== Mus musculus Ctsg (Cathepsin G) [P28293] ==

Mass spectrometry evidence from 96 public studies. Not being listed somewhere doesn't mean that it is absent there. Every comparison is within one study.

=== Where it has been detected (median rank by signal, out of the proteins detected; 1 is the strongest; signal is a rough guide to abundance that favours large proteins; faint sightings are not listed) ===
• hematopoietic progenitor cells  #27 of 6600 (1 study)
• lineage-negative bone marrow cells  #38 of 4000 (1 study)
• bone marrow inflammatory monocytes  #91 of 6700 (1 study)
• blood myeloid cells  #90 of 6000 (1 study)
• bone marrow myeloid cells  #26 of 300 (1 study)
• LSK hematopoietic stem and progenitor cells  #61 of 1500 (1 study)
• AML cells  #120 of 5600 (1 study)
• peritoneal mast cells  #110 of 4700 (1 study)
• Hoxb8 progenitor cells  #120 of 4800 (1 study)
• calvaria  #130 of 4600 (1 study)
• bone marrow  #100 of 2600 (5 studies, 56 to 1100)
• blood progenitor cells  #190 of 8300 (1 study)
• Hoxb8-derived neutrophils  #140 of 3900 (1 study)
• Hoxb8-FL cells  #120 of 2600 (1 study)
• bone marrow monocytes  #160 of 4100 (1 study)
• lung neutrophils  #160 of 4000 (2 studies, 140 to 190)
• pelvis  #220 of 6100 (1 study)
• forearm bone  #230 of 6400 (1 study)
• bone marrow neutrophils  #190 of 3700 (4 studies, 36 to 310)
• monocytic MDSCs  #140 of 1900 (1 study)
• blood basophils  #200 of 3700 (1 study)
• femur  #230 of 3700 (2 studies, 220 to 250)
• hematopoietic stem cells  #340 of 5100 (2 studies, 280 to 390)
• myeloid-derived suppressor cells  #94 of 340 (1 study)
• preosteoclasts  #430 of 5600 (1 study)
• mast cells  #500 of 6600 (1 study)
• leukemia stem cells  #600 of 6100 (2 studies, 270 to 920)
• cecal submucosal edema  #400 of 2100 (1 study)
• spinal cord macrophages  #840 of 8400 (1 study)
• synovial fluid  #450 of 2000 (1 study)
• saliva  #550 of 2700 (1 study)
• bone marrow-derived dendritic cells  #640 of 3200 (1 study)
• bone marrow stromal cells  #370 of 800 (1 study)
• fetal liver HSPCs  #950 of 3800 (1 study)
• spleen  #1500 of 6800 (10 studies, middle half 950 to 2400)
• kidney abscess (Mus musculus with Staphylococcus aureus)  #970 of 2100 (1 study)
• splenic red pulp macrophages  #1800 of 6400 (1 study)
• lung  #2600 of 5800 (13 studies, middle half 2100 to 3200)
• peritoneal exudate cells  #2600 of 4700 (1 study)
• brain endothelial cells  #2900 of 5500 (1 study)
• bone marrow-derived macrophages  #2600 of 4300 (6 studies, 750 to 3400)
• glomerulus  #3600 of 6300 (1 study)
• colon epithelial cells  #4100 of 7700 (1 study)
• microglia  #4700 of 8000 (2 studies, 3700 to 5700)
• paw skin  #4500 of 6900 (2 studies, 4100 to 4900)
• glomeruli  #6300 of 9700 (1 study)
• colon  #6100 of 8800 (3 studies, 2800 to 6700)

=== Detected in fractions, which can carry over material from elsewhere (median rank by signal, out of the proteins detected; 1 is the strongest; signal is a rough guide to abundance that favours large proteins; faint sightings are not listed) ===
• bone marrow, membranes  #150 of 8500 (1 study)
• bone marrow neutrophils, neutrophil extracellular traps  #110 of 4600 (1 study)
• bone marrow neutrophils, neutrophil extracellular traps (Mus musculus with SFTS virus)  #140 of 4200 (1 study)
• bone marrow, cytoplasm  #200 of 7300 (1 study)
• bone marrow c-Kit+ cells, culture medium  #210 of 1000 (1 study)
• placenta, extracellular vesicles  #370 of 1200 (1 study)
• spleen, integral membranes  #550 of 2200 (1 study)

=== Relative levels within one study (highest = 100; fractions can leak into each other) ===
• bone marrow 100, spleen 12, lung 8

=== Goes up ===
• blood plasma of haptoglobin-knockout mice | 12 days after Trypanosoma brucei brucei infection vs before infection, in haptoglobin-knockout mice | quantified only in Hp-/-, infected (n=3)
• membrane fraction of bone marrow cells from INR leukemic mice cultured ex vivo | methyl beta-cyclodextrin (6 h) vs vehicle | 1.5x (n=3)
• decellularized extracellular matrix of colon from mice | DSS colitis day 10 vs healthy | 14x (n=5)
• decellularized extracellular matrix of colon from mice | DSS colitis day 38 vs healthy | 16x (n=5)
• decellularized extracellular matrix of colon from mice | DSS colitis day 80 vs healthy | 4.8x (n=5)
• in vitro activated cytotoxic T lymphocytes from mouse, maintained in IL-2 | Usp30 knockout vs wild type, IL-2 maintained | 4.3x (n=4)
• in vitro activated cytotoxic T lymphocytes from mouse, maintained in IL-2 | Usp30 knockout vs wild type, both restimulated with anti-CD3 for 4.5 h | 2.9x (n=4)
• in vitro activated cytotoxic T lymphocytes from mouse, maintained in IL-2 | Usp30 knockout vs wild type, both restimulated with anti-CD3 for 4.5 h plus cycloheximide | 2.6x (n=4)
• distal colon of mice | treated vs untreated | quantified only in distal colon treated (n=8)
• forepaws of mice | RDEB vs wild type, 3-4 weeks old | 19x (n=3)
• kidney of male mice | ischemia-reperfusion injury vs sham, both on control diet | 4.3x (n=3)
• kidney of male mice | ischemia-reperfusion injury vs sham, both on methionine-deprived diet | quantified only in IRI Met-deprived (n=3)
• Lin-negative leukemia stem cells sorted from spleens of leukemic mice | Slc6a6 (TauT) knockout vs wild type | 7.4x (n=5)
• liver of mice | CDAHFD vs regular chow | 2.1x (n=6)
• liver of male C57BL/6 mice | CCl4 vs olive oil control | 1.5x (n=3)
• livers of adult female mice after 24 h fasting | hepatocyte Tsc1 knockout with RagA GTP vs wild type | 4x (n=4)
• lung of adult male C57BL/6 mice | LPS vs saline control | 10x (n=3)
• lung of adult male C57BL/6 mice | LPS plus insulin vs saline control | 11x (n=3)
• lungs of adult female Balb/c mice | 4T1 tumor-bearing sham-irradiated vs non-tumor-bearing control | 7.8x (n=4)
• lung of mice | Bothrops jararaca venom (3 h) vs saline | 2.6x (n=6)
• cultured primary mouse mast cells | IL-4 vs untreated | 1.5x (n=4)
• cultured primary mouse mast cells | IgE and IL-33 vs untreated | 3.5x (n=4)
• cultured primary mouse mast cells | IL-4 and IL-33 vs untreated | 3.7x (n=4)
• cultured primary mouse mast cells | IgE, IL-4 and IL-33 vs untreated | 4.2x (n=4)
• purified monocytic myeloid-derived suppressor cells differentiated ex vivo from bone marrow of C57BL/6 mice vs ex vivo differentiated bone marrow-derived myeloid cells of C57BL/6 mice cultured in B16F0-MCSF conditioned medium | monocytic MDSC vs TAM | 9.1x (n=3)
• pancreas of mice | cerulein-induced acute pancreatitis vs sham | 5.2x (n=6)
• proximal colon of mice | treated vs untreated | quantified only in proximal colon treated (n=8)
• back skin of adult mice | imiquimod with vehicle gel vs vehicle gel only | 40x (n=6)

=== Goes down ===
• FACS-sorted blood progenitor cells from mice | GATA-2 -77 enhancer mutant vs wild type | 2.2x (n=3)
• kidney of male mice | methionine-deprived diet vs control diet, both after ischemia-reperfusion injury | 2.1x (n=3)
• liver of mice fed a choline-deficient, L-amino acid-defined, high-fat diet | Cideb ASO vs control ASO, both on CDAHFD | 2.1x (n=6)
• back skin of adult mice | zileuton vs vehicle gel, both with imiquimod | 7.2x (n=6)
• back skin of adult mice | cligosiban vs vehicle gel, both with imiquimod | 12x (n=6)
• back skin of adult mice | anti-IL-17RA antibody vs vehicle gel, both with imiquimod | 8.9x (n=6)
• spleen of C57BL/6J mice | 4 weeks vs 1 week of age | 3.1x (n=10)

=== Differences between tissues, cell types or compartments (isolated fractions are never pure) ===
• Mus musculus | isolated brain endothelial cells vs full brain tissue | quantified only in Brain endothelial cells (n=4)
• Salmonella-infected cecal mucosa of adult C57BL/6 mice, laser-capture microdissected, day 3 after infection | FnBPA5-positive vs FnBPA5-negative regions | 2.9x higher (n=4)
• Mus musculus | abscess vs cortex, 4 days post infection | quantified only in Abscess 4 dpi (n=3)
• Mus musculus | sorted mast cells vs total peritoneal exudate cells | 56x higher (n=6)
• Mus musculus | thymus vs spleen | quantified only in spleen (n=3)